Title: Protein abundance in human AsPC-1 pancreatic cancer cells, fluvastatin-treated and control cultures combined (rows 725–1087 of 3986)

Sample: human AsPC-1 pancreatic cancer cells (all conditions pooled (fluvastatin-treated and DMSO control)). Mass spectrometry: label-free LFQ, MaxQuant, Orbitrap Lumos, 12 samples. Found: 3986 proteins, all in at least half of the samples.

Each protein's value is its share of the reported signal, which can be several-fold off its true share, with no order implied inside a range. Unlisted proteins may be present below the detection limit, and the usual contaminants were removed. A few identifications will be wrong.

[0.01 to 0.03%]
ABCF1 (ATP-binding cassette sub-family F member 1); ACAA2 (3-ketoacyl-CoA thiolase, mitochondrial); ACACA (Acetyl-CoA carboxylase 1); ACADM (Medium-chain specific acyl-CoA dehydrogenase, mitochondrial); ACADS (Short-chain specific acyl-CoA dehydrogenase, mitochondrial); ACOT7 (Cytosolic acyl coenzyme A thioester hydrolase); ACP1 (Low molecular weight phosphotyrosine protein phosphatase); ACSL3 (Fatty acid CoA ligase Acsl3); ACSS2 (Acetyl-coenzyme A synthetase, cytoplasmic); ACTL6A (Actin-like protein 6A); ADAR (Double-stranded RNA-specific adenosine deaminase); ADD1 (Alpha-adducin).
ADK (Adenosine kinase); ADSL (Adenylosuccinate lyase); AGR2 (Anterior gradient protein 2 homolog); AIFM1 (Apoptosis-inducing factor 1, mitochondrial); AIP (AH receptor-interacting protein); AKR1D1 (Aldo-keto reductase family 1 member D1); AKR7A2 (Aflatoxin B1 aldehyde reductase member 2); AKR7A3 (Aldo-keto reductase family 7 member A3); ALDH16A1 (Aldehyde dehydrogenase family 16 member A1); ALDH7A1 (Alpha-aminoadipic semialdehyde dehydrogenase); ANP32E (Acidic leucine-rich nuclear phosphoprotein 32 family member E); ANPEP (Aminopeptidase N).
ANXA3 (Annexin A3); AP2A2 (AP-2 complex subunit alpha-2); AP3B1 (AP-3 complex subunit beta-1); API5 (Apoptosis inhibitor 5); APMAP (Adipocyte plasma membrane-associated protein); APPL2 (DCC-interacting protein 13-beta); ARHGAP18 (Rho GTPase-activating protein 18); ASL (Argininosuccinate lyase); ASPH (Aspartyl/asparaginyl beta-hydroxylase); ATL3 (Atlastin-3); ATOX1 (Copper transport protein ATOX1); ATP5F1C (ATP synthase F(1) complex subunit gamma, mitochondrial).
ATP5PO (ATP synthase peripheral stalk subunit OSCP, mitochondrial); ATP6V1B2 (V-type proton ATPase subunit B, brain isoform); BAG6 (Large proline-rich protein BAG6); BCCIP (BRCA2 and CDKN1A-interacting protein); BLMH (Bleomycin hydrolase); BZW1 (eIF5-mimic protein 2); BZW2 (eIF5-mimic protein 1); CALU (Calumenin); CAMK2D (Calcium/calmodulin-dependent protein kinase type II subunit delta); CAPRIN1 (Caprin-1); CARHSP1 (Calcium-regulated heat-stable protein 1); CARM1 (Histone-arginine methyltransferase CARM1).
CAST (Calpastatin); CBX3 (Chromobox protein homolog 3); CCAR1 (Cell division cycle and apoptosis regulator protein 1); CCDC6 (Coiled-coil domain-containing protein 6); CD2AP (CD2-associated protein); CDA (Cytidine deaminase); CDC42BPB (Serine/threonine-protein kinase MRCK beta); CHCHD2/CHCHD2P9 (Coiled-coil-helix-coiled-coil-helix domain-containing protein 2); CHORDC1 (Cysteine and histidine-rich domain-containing protein 1); CLIP2 (CAP-Gly domain-containing linker protein 2); CLUH (Clustered mitochondria protein homolog); CNN2 (Calponin-2).
CNPY2 (Protein canopy homolog 2); COLGALT1 (Procollagen galactosyltransferase 1); COMT (Catechol O-methyltransferase); COPE (Coatomer subunit epsilon); COPS2 (COP9 signalosome complex subunit 2); COPS4 (COP9 signalosome complex subunit 4); COPZ1 (Coatomer subunit zeta-1); CPNE1 (Copine-1); CPNE3 (Copine-3); CPSF6 (Cleavage and polyadenylation specificity factor subunit 6); CSNK2B (Casein kinase II subunit beta); CSRP1 (Cysteine and glycine-rich protein 1).
CTPS1 (CTP synthase 1); CUTA (Protein CutA); CYB5R3 (NADH-cytochrome b5 reductase 3); CYCS (Cytochrome c); CYFIP1 (Cytoplasmic FMR1-interacting protein 1); DAZAP1 (DAZ-associated protein 1); DCTN1 (Dynactin subunit 1); DCTN2 (Dynactin subunit 2); DDAH1 (N(G),N(G)-dimethylarginine dimethylaminohydrolase 1); DDAH2 (Putative hydrolase DDAH2); DDX18 (ATP-dependent RNA helicase DDX18); DDX19B (ATP-dependent RNA helicase DDX19B).
DDX39A (ATP-dependent RNA helicase DDX39A); DDX59 (Probable ATP-dependent RNA helicase DDX59); DDX6 (Probable ATP-dependent RNA helicase DDX6); DEK (Protein DEK); DKC1 (H/ACA ribonucleoprotein complex subunit DKC1); DLAT (Dihydrolipoyllysine-residue acetyltransferase component of pyruvate dehydrogenase complex, mitochondrial); DLST (Dihydrolipoyllysine-residue succinyltransferase component of 2-oxoglutarate dehydrogenase complex, mitochondrial); DNAJA1 (DnaJ homolog subfamily A member 1); DNAJA2 (DnaJ homolog subfamily A member 2); DNAJB1 (DnaJ homolog subfamily B member 1); DNPEP (Aspartyl aminopeptidase); DPP9 (Dipeptidyl peptidase 9).
DRG1 (Developmentally-regulated GTP-binding protein 1); DTYMK (Thymidylate kinase); DYNC1I2 (Cytoplasmic dynein 1 intermediate chain 2); EHD4 (EH domain-containing protein 4); EIF1 (Eukaryotic translation initiation factor 1); EIF2A (Eukaryotic translation initiation factor 2A); EIF2AK2 (Interferon-induced, double-stranded RNA-activated protein kinase); EIF2S2 (Eukaryotic translation initiation factor 2 subunit 2); EIF3G (Eukaryotic translation initiation factor 3 subunit G); EIF3H (Eukaryotic translation initiation factor 3 subunit H); EIF3K (Eukaryotic translation initiation factor 3 subunit K); EIF4E (Eukaryotic translation initiation factor 4E).
EIF4G2 (Eukaryotic translation initiation factor 4 gamma 2); ELAC2 (Zinc phosphodiesterase ELAC protein 2); ELAVL1 (ELAV-like protein 1); ELOC (Elongin-C); EPB41L2 (Band 4.1-like protein 2); EPCAM (Epithelial cell adhesion molecule); EPS8L2 (Epidermal growth factor receptor kinase substrate 8-like protein 2); ERH (Enhancer of rudimentary homolog); ETHE1 (Persulfide dioxygenase ETHE1, mitochondrial); EWSR1 (RNA-binding protein EWS); FAH (Fumarylacetoacetase); FAM3C (Protein FAM3C).
FBL (rRNA 2'-O-methyltransferase fibrillarin); FDFT1 (Squalene synthase); FIS1 (Mitochondrial fission 1 protein); FKBP2 (Peptidyl-prolyl cis-trans isomerase FKBP2); FKBP5 (Peptidyl-prolyl cis-trans isomerase FKBP5); FUBP3 (Far upstream element-binding protein 3); GALK1 (Galactokinase); GEMIN5 (Gem-associated protein 5); GET3 (ATPase GET3); GFM1 (Elongation factor G, mitochondrial); GFUS (GDP-L-fucose synthase); GLG1 (Golgi apparatus protein 1).
GNAI2 (Guanine nucleotide-binding protein G(i) subunit alpha-2); GNB1 (Guanine nucleotide-binding protein G(I)/G(S)/G(T) subunit beta-1); GRPEL1 (GrpE protein homolog 1, mitochondrial); GRWD1 (Glutamate-rich WD repeat-containing protein 1); H1-0 (Histone H1.0); H2AZ2/H2AZ1 (Histone H2A.V); H2BC21/H2BC3/H2BC17/… (Histone H2B type 2-E); HADHB (Trifunctional enzyme subunit beta, mitochondrial); HCFC1 (Host cell factor 1); HDAC1 (Histone deacetylase 1); HINT2 (Adenosine 5'-monophosphoramidase HINT2); HKDC1 (Hexokinase HKDC1).
HMOX2 (Heme oxygenase 2); HNRNPA0 (Heterogeneous nuclear ribonucleoprotein A0); HNRNPH2 (Heterogeneous nuclear ribonucleoprotein H2); HP1BP3 (Heterochromatin protein 1-binding protein 3); HPCAL1 (Hippocalcin-like protein 1); HSDL2 (Hydroxysteroid dehydrogenase-like protein 2); HSPA6/HSPA7 (Heat shock 70 kDa protein 6); HUWE1 (E3 ubiquitin-protein ligase HUWE1); IDH2 (Isocitrate dehydrogenase [NADP], mitochondrial); IDI1 (Isopentenyl-diphosphate Delta-isomerase 1); IGF2BP3 (Insulin-like growth factor 2 mRNA-binding protein 3); INPP5D (Phosphatidylinositol 3,4,5-trisphosphate 5-phosphatase 1).
IPO4 (Importin-4); IPO9 (Importin-9); ITGA2 (Integrin alpha-2); ITPRID2 (Protein ITPRID2); JPT1 (Jupiter microtubule associated homolog 1); JPT2 (Jupiter microtubule associated homolog 2); KPNA4 (Importin subunit alpha-3); LAD1 (Ladinin-1); LAP3 (Cytosol aminopeptidase); LARP1 (La-related protein 1); LMAN2 (Vesicular integral-membrane protein VIP36); LMNB2 (Lamin-B2).
LPP (Lipoma-preferred partner); LRRC47 (Leucine-rich repeat-containing protein 47); LRRC59 (Leucine-rich repeat-containing protein 59); LRRFIP1 (Leucine-rich repeat flightless-interacting protein 1); LSM2 (U6 snRNA-associated Sm-like protein LSm2); LUC7L2 (Putative RNA-binding protein Luc7-like 2); LYPLA2 (Acyl-protein thioesterase 2); MACROH2A1 (Core histone macro-H2A.1); MANF (Mesencephalic astrocyte-derived neurotrophic factor); MAP2K2 (Dual specificity mitogen-activated protein kinase kinase 2); MAPK1 (Mitogen-activated protein kinase 1); MAT2A (S-adenosylmethionine synthase isoform type-2).
MCM2 (DNA replication licensing factor MCM2); MCM3 (DNA replication licensing factor MCM3); MCM5 (DNA replication licensing factor MCM5); MCM6 (DNA replication licensing factor MCM6); MCM7 (DNA replication licensing factor MCM7); MCTS1 (Malignant T-cell-amplified sequence 1); MEMO1 (Protein MEMO1); METAP2 (Methionine aminopeptidase 2); MISP (Mitotic interactor and substrate of PLK1); MKI67 (Proliferation marker protein Ki-67); MLEC (Malectin); MPST (3-mercaptopyruvate sulfurtransferase).
MRPL12 (Large ribosomal subunit protein bL12m); MTA2 (Metastasis-associated protein MTA2); MTREX (Exosome RNA helicase MTR4); MYDGF (Myeloid-derived growth factor); MYO18A (Unconventional myosin-XVIIIa); MYO1A (Unconventional myosin-Ia); MYO1E (Unconventional myosin-Ie); NAA15 (N-alpha-acetyltransferase 15, NatA auxiliary subunit); NANS (N-acetylneuraminate-9-phosphate synthase); NAPRT (Nicotinate phosphoribosyltransferase); NAT10 (RNA cytidine acetyltransferase); NCEH1 (Neutral cholesterol ester hydrolase 1).
NCKAP1 (Nck-associated protein 1); NDRG1 (Protein NDRG1); NDUFS1 (NADH-ubiquinone oxidoreductase 75 kDa subunit, mitochondrial); NIF3L1 (NIF3-like protein 1); NOMO1/NOMO3/NOMO2 (BOS complex subunit NOMO1); NOP56 (Nucleolar protein 56); NOP58 (Nucleolar protein 58); NSDHL (Sterol-4-alpha-carboxylate 3-dehydrogenase, decarboxylating); NT5C3A (Cytosolic 5'-nucleotidase 3A); NT5DC1 (5'-nucleotidase domain-containing protein 1); NT5E (5'-nucleotidase); NUBPL (Iron-sulfur cluster transfer protein NUBPL).
NUTF2 (Nuclear transport factor 2); OAT (Ornithine aminotransferase, mitochondrial); OSBP (Oxysterol-binding protein 1); PACSIN2 (Protein kinase C and casein kinase substrate in neurons protein 2); PAFAH1B1 (Platelet-activating factor acetylhydrolase IB subunit beta); PAFAH1B3 (Platelet-activating factor acetylhydrolase IB subunit alpha1); PARN (Poly(A)-specific ribonuclease PARN); PDCD6 (Programmed cell death protein 6); PDHB (Pyruvate dehydrogenase E1 component subunit beta, mitochondrial); PDLIM7 (PDZ and LIM domain protein 7); PDS5A (Sister chromatid cohesion protein PDS5 homolog A); PEPD (Xaa-Pro dipeptidase).
PFDN2 (Prefoldin subunit 2); PFDN5 (Prefoldin subunit 5); PFDN6 (Prefoldin subunit 6); PFKM (ATP-dependent 6-phosphofructokinase, muscle type); PGP (Glycerol-3-phosphate phosphatase); PGRMC1 (Membrane-associated progesterone receptor component 1); PHB2 (Prohibitin-2); PHPT1 (14 kDa phosphohistidine phosphatase); PITPNB (Phosphatidylinositol transfer protein beta isoform); PITRM1 (Presequence protease, mitochondrial); PKP3 (Plakophilin-3); PMM2 (Phosphomannomutase 2).
PMPCA (Mitochondrial-processing peptidase subunit alpha); PNPT1 (Polyribonucleotide nucleotidyltransferase 1, mitochondrial); POFUT1 (GDP-fucose protein O-fucosyltransferase 1); PON2 (Serum paraoxonase/arylesterase 2); PPP1CB (Serine/threonine-protein phosphatase PP1-beta catalytic subunit); PPP1R14B (Protein phosphatase 1 regulatory subunit 14B); PPP2R2A (Serine/threonine-protein phosphatase 2A 55 kDa regulatory subunit B alpha isoform); PREP (Prolyl endopeptidase); PRKAR2A (cAMP-dependent protein kinase type II-alpha regulatory subunit); PRMT5 (Protein arginine N-methyltransferase 5); PRPF6 (Pre-mRNA-processing factor 6); PSMB7 (Proteasome subunit beta type-7).
PSMD12 (26S proteasome non-ATPase regulatory subunit 12); PSMD4 (26S proteasome non-ATPase regulatory subunit 4); PSMD6 (26S proteasome non-ATPase regulatory subunit 6); PSMD7 (26S proteasome non-ATPase regulatory subunit 7); PSMD8 (26S proteasome non-ATPase regulatory subunit 8); PSPC1 (Paraspeckle component 1); RAB10 (Ras-related protein Rab-10); RAB14 (Ras-related protein Rab-14); RAB1B/RAB1C (Ras-related protein Rab-1B); RAB2A (Ras-related protein Rab-2A); RAB5C (Ras-related protein Rab-5C); RAC1/RAC2/RAC3 (Ras-related C3 botulinum toxin substrate 1).
RAD23B (UV excision repair protein RAD23 homolog B); RAD50 (DNA repair protein RAD50); RALB (Ras-related protein Ral-B); RANBP2 (E3 SUMO-protein ligase RanBP2); RANGAP1 (Ran GTPase-activating protein 1); RAP1B/RAP1BL (Ras-related protein Rap-1b); RBBP7 (Histone-binding protein RBBP7); RBM17 (Splicing factor 45); RBM39 (RNA-binding protein 39); RCC2 (Protein RCC2); RECQL (ATP-dependent DNA helicase Q1); RO60 (RNA-binding protein RO60).
RPA1 (Replication protein A 70 kDa DNA-binding subunit); RPL31 (Large ribosomal subunit protein eL31); RPL35 (Large ribosomal subunit protein uL29); RPL37A (Large ribosomal subunit protein eL43); RPL38 (Large ribosomal subunit protein eL38); RPS15A (Small ribosomal subunit protein uS8); RTRAF (RNA transcription, translation and transport factor protein); S100A13 (Protein S100-A13); S100A16 (Protein S100-A16); SAE1 (SUMO-activating enzyme subunit 1); SAR1A (Small COPII coat GTPase SAR1A); SARNP (SAP domain-containing ribonucleoprotein).
SARS1 (Serine--tRNA ligase, cytoplasmic); SART3 (Spliceosome associated factor 3, U4/U6 recycling protein); SCP2 (Sterol carrier protein 2); SEC13 (Protein SEC13 homolog); SEC24C (Protein transport protein Sec24C); SEC31A (Protein transport protein Sec31A); SEPHS1 (Selenide, water dikinase 1); SEPTIN10 (Septin-10); SERBP1 (SERPINE1 mRNA-binding protein 1); SERPINB9 (Serpin B9); SF1 (Splicing factor 1); SF3B4 (Splicing factor 3B subunit 4).
SLC25A13 (Electrogenic aspartate/glutamate antiporter SLC25A13, mitochondrial); SLC25A3 (Solute carrier family 25 member 3); SMARCA5 (SWI/SNF-related matrix-associated actin-dependent regulator of chromatin subfamily A member 5); SMC1A (Structural maintenance of chromosomes protein 1A); SMC2 (Structural maintenance of chromosomes protein 2); SMC4 (Structural maintenance of chromosomes protein 4); SMU1 (WD40 repeat-containing protein SMU1); SNRNP70 (U1 small nuclear ribonucleoprotein 70 kDa); SNRPA (U1 small nuclear ribonucleoprotein A); SNRPG/SNRPGP15 (Small nuclear ribonucleoprotein G); SNU13 (NHP2-like protein 1); SNX5 (Sorting nexin-5).
SPATS2L (SPATS2-like protein); SRM (Spermidine synthase); SRP68 (Signal recognition particle subunit SRP68); SRP72 (Signal recognition particle subunit SRP72); SRP9 (Signal recognition particle 9 kDa protein); SRRT (Serrate RNA effector molecule homolog); SRSF2 (Serine/arginine-rich splicing factor 2); SRSF6 (Serine/arginine-rich splicing factor 6); SRSF7 (Serine/arginine-rich splicing factor 7); SSRP1 (FACT complex subunit SSRP1); STAT1 (Signal transducer and activator of transcription 1-alpha/beta); STAU1 (Double-stranded RNA-binding protein Staufen homolog 1).
STK24 (Serine/threonine-protein kinase 24); SUCLG1 (Succinate--CoA ligase [ADP/GDP-forming] subunit alpha, mitochondrial); SUGT1 (Protein SGT1 homolog); SUMF2 (Inactive C-alpha-formylglycine-generating enzyme 2); SUMO2/SUMO4/SUMO3 (Small ubiquitin-related modifier 2); SUPT16H (FACT complex subunit SPT16); TARDBP (TAR DNA-binding protein 43); TBRG4 (FAST kinase domain-containing protein 4); TCEA1 (Transcription elongation factor A protein 1); TCOF1 (Treacle protein); TES (Testin); TFRC (Transferrin receptor protein 1).
TMED10 (Transmembrane emp24 domain-containing protein 10); TPP2 (Tripeptidyl-peptidase 2); TRIM25 (E3 ubiquitin/ISG15 ligase TRIM25); TRMT112 (Multifunctional methyltransferase subunit TRM112-like protein); TSFM (Elongation factor Ts, mitochondrial); TSNAX (Translin-associated protein X); TUBA4A (Tubulin alpha-4A chain); U2AF1 (Splicing factor U2AF 35 kDa subunit); UBA3 (NEDD8-activating enzyme E1 catalytic subunit); UBAP2L (Ubiquitin-associated protein 2-like); UBE2D2/UBE2D3 (Ubiquitin-conjugating enzyme E2 D2); UBE2K (Ubiquitin-conjugating enzyme E2 K).
UBQLN1 (Ubiquilin-1); UBXN1 (UBX domain-containing protein 1); UGT1A10/UGT1A8/UGT1A7 (UDP-glucuronosyltransferase 1A10); UMPS (Uridine 5'-monophosphate synthase); UQCRC1 (Cytochrome b-c1 complex subunit 1, mitochondrial); UQCRC2 (Cytochrome b-c1 complex subunit 2, mitochondrial); UROD (Uroporphyrinogen decarboxylase); USO1 (General vesicular transport factor p115); VAPA (Vesicle-associated membrane protein-associated protein A); VAPB (Vesicle-associated membrane protein-associated protein B/C); VAV2 (Guanine nucleotide exchange factor VAV2); VBP1 (Prefoldin subunit 3).
VPS26A (Vacuolar protein sorting-associated protein 26A); WDR12 (Ribosome biogenesis protein WDR12); XRN2 (5'-3' exoribonuclease 2).